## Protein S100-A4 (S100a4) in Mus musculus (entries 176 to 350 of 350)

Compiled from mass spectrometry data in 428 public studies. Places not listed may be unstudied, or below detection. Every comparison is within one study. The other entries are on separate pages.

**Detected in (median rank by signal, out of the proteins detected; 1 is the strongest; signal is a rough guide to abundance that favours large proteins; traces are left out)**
* small intestine; #3300 of 6900 (1 study)
* spinal cord; #3000 of 5400 (2 studies, 1900 to 4000)
* B cells; #2900 of 5000 (2 studies, 1500 to 4300)
* liver; #3500 of 6500 (16 studies, middle half 2900 to 3900)
* ileum; #3400 of 6100 (1 study)
* jejunum; #4000 of 7600 (2 studies, 2600 to 5400)
* brain; #3500 of 5800 (5 studies, 2100 to 6900)
* leukemia stem cells; #3600 of 6100 (2 studies, 2400 to 4900)
* ML-1 cells; #4000 of 7000 (1 study)
* Th2 cells; #4000 of 7100 (1 study)
* pancreas; #4200 of 7400 (2 studies, 3800 to 4500)
* activated splenocytes; #3500 of 5000 (1 study)
* retina; #4400 of 7700 (1 study)
* astrocytes; #4100 of 6200 (1 study)
* kidney tubules; #4300 of 6600 (1 study)
* testis; #5000 of 8400 (3 studies, 3000 to 5800)
* forebrain; #4800 of 7600 (1 study)
* cerebral cortex; #4800 of 7000 (5 studies, 4000 to 5000)

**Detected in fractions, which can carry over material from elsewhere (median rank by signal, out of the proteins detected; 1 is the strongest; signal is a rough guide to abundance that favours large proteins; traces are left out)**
* 9091 pancreatic cancer cells, culture medium; #17 of 2700 (1 study)
* hepatic stellate cells, cytosol; #21 of 3100 (1 study)
* cultured cancer cell lines, extracellular vesicles; #20 of 1400 (1 study)
* bone marrow-derived macrophages, culture medium; #24 of 1200 (1 study)
* tail tendon, soluble fraction; #35 of 2600 (1 study)
* RAW264.7 cells, extracellular vesicles; #28 of 930 (1 study)
* 3T3-J2 fibroblasts, culture medium; #38 of 1100 (1 study)
* tail tendon, high salt/SDS extract; #43 of 1100 (1 study)
* small intestinal epithelial cells, cytosol; #94 of 4900 (1 study)
* 67NR cells, extracellular vesicles; #34 of 510 (1 study)
* gonadal white adipocytes, culture medium; #130 of 6900 (1 study)
* cytotoxic T cells, culture medium; #53 of 1000 (1 study)
* C2C12 myotubes, culture medium; #66 of 1200 (1 study)
* bone marrow, cytoplasm; #170 of 7300 (1 study)
* RAW264.7 cells, culture medium; #64 of 680 (1 study)
* embryonic fibroblasts, culture medium; #120 of 2300 (2 studies, 48 to 190)
* C2C12 cells, cytoplasm; #240 of 6900 (1 study)
* K7M2 cells, extracellular vesicles; #100 of 700 (1 study)
* HCA1 hepatocellular carcinoma cells, extracellular vesicles; #120 of 560 (1 study)
* dermal fibroblasts, culture medium; #120 of 510 (3 studies, 54 to 140)
* pancreatic cancer cells, culture medium; #280 of 2800 (1 study)
* RAW264.7 cells, exosomes; #160 of 790 (1 study)
* bone marrow-derived macrophages, extracellular vesicles; #180 of 830 (1 study)
* cytotoxic T cells, extracellular vesicles; #260 of 1500 (1 study)
* J774 macrophages, light membranes; #380 of 3100 (1 study)
* MH-S cells, extracellular vesicles; #460 of 4300 (1 study)
* brain endothelial cells, extracellular vesicles; #520 of 4900 (1 study)
* MC3T3-E1 cells, matrix vesicles; #300 of 1600 (1 study)
* hepatic stellate cells, membranes; #530 of 3900 (1 study)
* embryonic fibroblasts, cytoplasm; #390 of 2000 (1 study)
* bone marrow, membranes; #840 of 8500 (1 study)
* iKras PDAC cells, RNA-bound proteins (OOPS interface); #590 of 2600 (1 study)
* skeletal muscle, soluble fraction; #690 of 3100 (1 study)
* 8661 pancreatic cancer cells, culture medium; #740 of 2600 (1 study)
* iKras PDAC cells, OOPS organic phase; #780 of 2600 (1 study)
* lung, nuclear extract; #1300 of 7400 (1 study)
* primary myoblasts, cytoplasm; #1000 of 3800 (1 study)
* small intestinal epithelial cells, membranes; #1400 of 6400 (1 study)
* cortical neuron soma, soma; #1600 of 5800 (1 study)
* brain microvessels, microvascular fragments; #2100 of 9100 (1 study)

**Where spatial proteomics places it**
* cytosol; RAW264.7 cells

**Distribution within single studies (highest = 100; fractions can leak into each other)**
* BV-2 cells 100, cultured microglia 4
* hippocampus 100, cerebral cortex 61, cerebellum 41
* kidney 100, liver 47, brain 40
* spleen 100, bone marrow 89, subcutaneous white adipose tissue 73, skeletal muscle 62, down to kidney 15
* paw skin 100, sciatic nerve 53, dorsal root ganglion 21
* fractions of 4T1 cells: 2800 g pellet 100, small extracellular vesicles 84, large extracellular vesicles 84, blebbisomes 39, down to motile vesicles 13

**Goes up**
* low-quality vs standard-quality feeder layer, medium at 16 h — conditioned medium of lethally irradiated mouse 3T3-J2 fibroblast feeder cells — 1.7-fold (n=3)
* high-fat diet vs regular chow diet, 3 months — aorta of Ldlr-deficient mice — 1.6-fold (n=4)
* high-fat diet vs regular chow diet, 6 months — aorta of Ldlr-deficient mice — 2-fold (n=4)
* LmnaG609G/G609G progeria (Mmp13+/+) vs wild type — aortic arch of 10-week-old mice (formalin-fixed, paraffin-embedded) — 2-fold (n=5)
* rapamycin vs control — blood plasma of UM-HET3 mice — 1.5-fold (n=26)
* GATA-2 -77 enhancer mutant vs wild type — FACS-sorted blood progenitor cells from mice — 2.9-fold (n=3)
* Compound 27 Elovl1 inhibitor (5 days) vs vehicle — cytoplasmic fraction of bone marrow cells from INR leukemic mice co-cultured with bone marrow endothelial cells — 2-fold (n=3)
* leukemia with homozygous mutant IL7R vs control pro/pre-B cells — sorted CD45-intermediate B220-intermediate IgM-negative pro- and pre-B cell precursors from bone marrow of mice — quantified only in IL7R hom leukemia (n=3)
* high-fat diet vs normal chow diet — interscapular brown adipose tissue of mice — 2.1-fold (n=4)
* CD3/CD28 activation for 48 h vs non-stimulated, empty vector — primary CD4+ T cells from mice transduced with an empty vector — 1.6-fold (n=4)
* Dot1l knockout vs wild type — mouse CD8 T cells activated and expanded in culture for 8 days — 1.5-fold (n=4)
* D-alpha-hydroxybutyrate vs control — activated CD8+ T cells isolated from spleen and lymph nodes of mice — 3.1-fold (n=3)
* lysolecithin lesion at 7 dpi vs no injection — corpus callosum of mice — quantified only in 7 dpi (n=4)
* lysolecithin lesion at 14 dpi vs no injection — corpus callosum of mice — quantified only in 14 dpi (n=5)
* Atg16l1 knockout (tamoxifen) vs wild type (ethanol) — primary cortico-hippocampal neurons from Atg16l1flox:CAG-CreTmx mice cultured in vitro — 1.7-fold (n=3)
* Adam15 knockout vs wild type — serum-free conditioned medium of mouse CT26 colon carcinoma cells — 1.5-fold (n=3)
* treated vs untreated — distal colon of mice — 2.1-fold (n=8)
* Dmxl1 and Dmxl2 double knockout vs control sgRNA — conditioned Opti-MEM medium (secretome) of doxycycline-induced Cas9 mouse embryonic fibroblasts — 2.4-fold (n=5)
* 8 weeks high-fat diet vs 8 weeks regular chow — epididymal visceral white adipose tissue of mice — 9.4-fold (n=5)
* 4 weeks high-fat diet then 4 weeks chow vs 8 weeks regular chow — epididymal visceral white adipose tissue of mice — 8-fold (n=5)
* 50 nM rapamycin (40 h) vs DMSO in Ctu1 knockout cells — mouse EPP2 pancreatic cancer cells with doxycycline-induced Cas9 — 1.7-fold (n=5)
* medium from Atg7 knockout adipocytes vs medium from wild type adipocytes, both on high-fat diet — medium conditioned for 24 h by gonadal white adipose tissue adipocytes from high-fat-diet-fed mice — 3.4-fold (n=4)
* heterozygous Chchd10 mutant knock-in vs wild type — heart tissue of mice — 1.5-fold (n=4)
* AAV wild-type Rbm20 vs PBS, in wild-type mice — hearts of mice — 1.8-fold (n=4)
* unilateral ureteral obstruction vs sham operation — kidney of adult mice — quantified only in UUO (n=5)
* liver-specific Uox knockout vs control — kidney of mice with hepatocyte-specific Uox deletion and control mice — 3.8-fold (n=6)
* old (20 months) vs young (3 months) — left ventricle of male C57BL/6J mice — 1.7-fold (n=5)
* K6W-Ub transgenic vs wild type, at postnatal day 1 — whole lenses of postnatal day 1 C57BL/6J mice — 1.5-fold (n=3)
* postnatal day 1 vs embryonic day 15.5, wild type — whole lenses of postnatal day 1 C57BL/6J mice vs whole lenses of embryonic day 15.5 C57BL/6J mice — 2.3-fold (n=3)
* postnatal day 30 vs postnatal day 1, wild type — whole lenses of postnatal day 30 C57BL/6J mice vs whole lenses of postnatal day 1 C57BL/6J mice — 3-fold (n=3)
* AML1-ETO-driven vs MLL-AF9-driven leukemia — leukemia stem cell-enriched GFP+Kit+ bone marrow cells from mice transplanted with LSK cells transduced with an oncogene — 6.5-fold (n=4)
* CDAHFD vs regular chow — liver of mice — 7.3-fold (n=6)
* CCl4 vs olive oil control — liver of male C57BL/6 mice — 2.2-fold (n=3)
* hepatocyte Tsc1 knockout with RagA GTP vs wild type — livers of adult female mice after 24 h fasting — 2.1-fold (n=4)
* advanced NASH (fibrotic) vs normal — liver of mice — 6.6-fold (n=8)
* fast food-mimicking diet vs low-fat diet, both at 22 °C for 24 weeks — liver of adult male mice — 2.8-fold (n=6)
* high-fat diet vs normal chow diet — liver of mice — 2.6-fold (n=8)
* Nedd4-2 conditional knockout vs control, both on vehicle food — lungs of adult mice with doxycycline-inducible Nedd4-2 deletion in lung epithelial cells and littermate controls — 1.9-fold (n=8)
* bleomycin-induced fibrosis at day 28 vs healthy day 0 — lung tissue of mice — 2.8-fold (n=4)
* bleomycin vs saline, in Vcan heterozygous mice — lung tissue of mice — 2-fold (n=3)
* bleomycin (21 days) vs PBS, in wild type — lung of adult C57BL/6J mice — 2.4-fold (n=3)
* 450 mOsm/l medium vs 350 mOsm/l control, both at 37 °C — quiescent primary lung fibroblasts from mice, grown to confluence in culture — 1.5-fold (n=2)
* 32 °C vs 37 °C, both in 350 mOsm/l medium — quiescent primary lung fibroblasts from mice, grown to confluence in culture — 2.1-fold (n=2)
* R3327-5'A cell injection (lung metastases) vs PBS injection — tumor interstitial fluid from lungs of adult mice — 17-fold (n=5)
* brigatinib vs DMSO — mouse lung tumor-derived cells expressing Eml4-Alk variant 1 — 7-fold (n=4)
* IgE and IL-33 vs untreated — cultured primary mouse mast cells — 1.8-fold (n=4)
* IL-4 and IL-33 vs untreated — cultured primary mouse mast cells — 1.8-fold (n=4)
* Ndufs4 knockout vs non-targeting control — allograft tumors of mouse melanoma cells grown in C57BL/6 mice — 1.3-fold (n=4)
* rd10 (vehicle-treated) vs normal C57BL/6J — neural retina of mice at postnatal day 18 — 2.5-fold (n=4)
* cerulein-induced acute pancreatitis vs sham — pancreas of mice — 4.4-fold (n=6)
* BB94 vs DMSO — conditioned medium of cultured pancreatic cancer cells derived from KPCP mouse tumors — 1.5-fold (n=3)
* beta-cell Vps41 knockout vs floxed control — pancreatic islets of female mice — 3.4-fold (n=3)
* treated vs untreated — proximal colon of mice — 2.3-fold (n=8)
* Pkp2 conditional knockout vs control — right ventricle of mice — 3.9-fold (n=5)
* high-fat diet, L-NAME and chronic hypoxia vs standard chow diet — right ventricle of adult mice — 2-fold (n=4)
* chronic hypoxia vs standard chow diet (normoxia) — right ventricle of adult mice — 1.7-fold (n=4)
* 14-week-old vs 4-week-old females — sciatic nerve of C57BL/6J mice — 1.9-fold (n=3)
* spared nerve injury vs sham surgery, 14 days after — sciatic nerve of 4-week-old male mice — 1.6-fold (n=6)
* low-pain neuromas vs uninjured intact nerves — sciatic nerve tissue of adult mice — 1.4-fold (n=6)
* old vs young — back skin of mice — 1.8-fold (n=4)
* 4 weeks vs 1 week of age — spleen of C57BL/6J mice — 6.1-fold (n=10)
* activated (CD11a-positive) vs control (CD11a-negative) CD4+ T cells, in wild-type mice — flow-sorted splenic CD4+ T cells from Plasmodium chabaudi-infected mice at day 6 of infection — 3.3-fold (n=3)
* smooth muscle-specific LRP1 knockout vs wild type — superior mesenteric artery of 14-week-old mice — 5.6-fold (n=4)
* exercise training vs sedentary — triceps muscle of mice — 2.8-fold (n=5)
* proximal tubule megalin deletion vs Cre-negative control, before cardiac arrest and CPR — 24 h urine collections from adult LRP2(fl/fl);apoE-Cre mice — 9.6-fold (n=2)

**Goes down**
* activated vs naive — primary B cells from mouse lymph nodes — 60-fold (n=3)
* anti-IgM (40 h) vs naive — B cells purified from lymph nodes of adult C57BL/6 mice — 5.6-fold (n=3)
* anti-IgM + IL-4 (40 h) vs naive — B cells purified from lymph nodes of adult C57BL/6 mice — quantified only in naive (n=3)
* 5 days after Trypanosoma brucei brucei infection vs before infection, in haptoglobin-knockout mice — blood plasma of haptoglobin-knockout mice — 6-fold (n=4)
* 12 days after Trypanosoma brucei brucei infection vs before infection, in haptoglobin-knockout mice — blood plasma of haptoglobin-knockout mice — 5.5-fold (n=3)
* chronic inflammation vs control, in CD11b-low precursors — Ly6C-high CD11b-low monocytes (homeostatic osteoclast precursors) sorted from bone marrow of mice — 2-fold (n=4)
* FOXK1 overexpression vs empty vector, both activated with CD3/CD28 for 48 h — primary CD4+ T cells from mice transduced with a Foxk1 vector vs primary CD4+ T cells from mice transduced with an empty vector — 1.5-fold (n=4)
* Ant2 knockout vs wild type — CD8 T cells from spleen of mice — quantified only in Wild type (n=5)
* ZNG1 mutant vs wild type, both with Beng50 — cultured mouse cells with mutant ZNG1 vs cultured mouse cells with wild-type ZNG1 — quantified only in WT Beng50 (n=4)
* Usp30 knockout vs wild type, IL-2 maintained — in vitro activated cytotoxic T lymphocytes from mouse, maintained in IL-2 — 3.2-fold (n=4)
* Usp30 knockout vs wild type, both restimulated with anti-CD3 for 4.5 h — in vitro activated cytotoxic T lymphocytes from mouse, maintained in IL-2 — 3.8-fold (n=4)
* Usp30 knockout vs wild type, both restimulated with anti-CD3 for 4.5 h plus cycloheximide — in vitro activated cytotoxic T lymphocytes from mouse, maintained in IL-2 — 3.2-fold (n=4)
* CYLD-deficient vs wild-type, day 4 of reprogramming — mouse embryonic fibroblasts and early iPSC colonies during reprogramming with Yamanaka factors — 1.9-fold (n=3)
* day 3 vs day 0 of reprogramming, wild-type — mouse embryonic fibroblasts and early iPSC colonies during reprogramming with Yamanaka factors — 2.7-fold (n=3)
* day 3 vs day 0 of reprogramming, CYLD-deficient — mouse embryonic fibroblasts and early iPSC colonies during reprogramming with Yamanaka factors — 1.9-fold (n=3)
* Alpk3 W1538X mutant (control AAV9) vs wild type — hearts of adult C57BL/6J mice — 1.6-fold (n=5)
* Sindbis-eGFP vector (72 h) vs PBS injection — organotypic hippocampal slice cultures from C57BL/6 mouse pups — 1.9-fold (n=6)
* NPLC0393 vs no NPLC0393, both with CCl4 — liver of male C57BL/6 mice — 1.5-fold (n=3)
* pirfenidone vs vehicle in Nedd4-2 conditional knockout mice — lungs of adult mice with doxycycline-inducible Nedd4-2 deletion in lung epithelial cells and littermate controls — 1.9-fold (n=8)
* Adh5 knockout vs wild type, both bleomycin-treated — lung of adult C57BL/6J mice — 1.5-fold (n=3)
* zygotene vs leptotene spermatocytes — sorted male germ cells from mouse testis — 4.1-fold (n=3)
* 5% protein vs 20% protein diet, both high-carbohydrate, wild type — white adipose tissue of mice — 2.1-fold (n=4)

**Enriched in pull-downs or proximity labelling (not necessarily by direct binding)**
* VGLL3-Flag pull-down vs empty vector control, proliferating myoblasts — anti-FLAG pull-downs from proliferating mouse C2C12 myoblasts transduced with retrovirus — 4-fold (n=3)
* VGLL3-Flag pull-down vs empty vector control, differentiated myotubes — anti-FLAG pull-downs from mouse C2C12 myotubes differentiated for 72 h and transduced with retrovirus — 2.4-fold (n=3)
* APEX2-CDK3 proximity labeling vs control AAV — biotin-phenol proximity-labeled streptavidin pull-downs from AAV-infected primary mouse cortical neurons — quantified only in APEX2-CDK3 (n=3)
* 10 µM sterculic acid vs vehicle, no LPS — streptavidin pull-downs of biotin-tetrazine clicked proteins from mouse DC2.4 dendritic cells — 3.9-fold (n=3)
* 10 µM sterculic acid vs vehicle, both after 100 ng/mL LPS for 24 h — streptavidin pull-downs of biotin-tetrazine clicked proteins from mouse DC2.4 dendritic cells — 5.2-fold (n=3)
* HDAC1-FLAG pull-down vs control pull-down — anti-FLAG pull-downs from mouse embryonic fibroblasts — quantified only in HDAC1-FLAG (n=4)
* ATG7(1) pull-down vs empty vector pull-down — anti-FLAG pull-downs from Atg7 knockout mouse embryonic fibroblasts — 4.8-fold (n=3)
* HDAC6 pull-down in wild-type vs HDAC6 knockout cells, both treated with MG132 — anti-HDAC6 pull-downs from mouse fibroblast cells — 24-fold (n=3)
* Anxa1-Cre APEX2 pull-down vs Cre-negative control, Lrrk2 G2019S vehicle — streptavidin pull-downs of APEX2-biotinylated proteins from the striatum of adult mice with Anxa1-Cre-targeted dopamine axons — 11-fold (n=3)

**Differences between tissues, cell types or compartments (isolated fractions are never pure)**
* MoVes vs small EVs — extracellular vesicles from mouse 4T1 breast cancer cells — 6-fold lower (n=3)
* MoVes vs large EVs — extracellular vesicles from mouse 4T1 breast cancer cells — 7.6-fold lower (n=3)
* CD11b-high vs CD11b-low precursors, both from control mice — Mus musculus bone marrow monocytes — 2.1-fold higher (n=4)
* isolated brain endothelial cells vs full brain tissue — Mus musculus — 5.2-fold higher (n=4)
* dorsal spinal cord vs dorsal root ganglia — Mus musculus — quantified only in DRG (n=6)
* kidney vs brain — Mus musculus — 2.4-fold higher (n=2)
* kidney vs liver, ZT4 — Mus musculus nuclear extract — 4.7-fold higher (n=3)
* kidney vs liver, ZT7 — Mus musculus nuclear extract — 6.2-fold higher (n=3)
* left atrium vs left ventricle — heart tissue of mice — 1.8-fold higher (n=3)
* lung vs liver, ZT7 — Mus musculus nuclear extract — 15-fold higher (n=3)
* lung vs liver, ZT10 — Mus musculus nuclear extract — 8-fold higher (n=3)
* sorted mast cells vs total peritoneal exudate cells — Mus musculus — 7.5-fold lower (n=6)
* podocytes vs endothelial cells — Mus musculus — quantified only in endothelial (n=5)
* thymus vs spleen — Mus musculus — quantified only in spleen (n=3)